Amuc_1776 TPR repeat-containing protein, Akkermansia muciniphila

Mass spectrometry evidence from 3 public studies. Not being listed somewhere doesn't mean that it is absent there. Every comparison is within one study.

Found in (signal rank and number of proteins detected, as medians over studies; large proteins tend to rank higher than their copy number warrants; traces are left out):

cultured cells: #430 of 1100 (2 studies, 430 to 440)
feces (Mus musculus with Bacteroides caecimuris with Akkermansia muciniphila): #2600 of 3900 (1 study)

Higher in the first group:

feces of gnotobiotic mice colonized with Bacteroides caecimuris | added Akkermansia muciniphila vs Bacteroides caecimuris alone, in control mice | quantified only in wild type, +Akkermansia (n=6)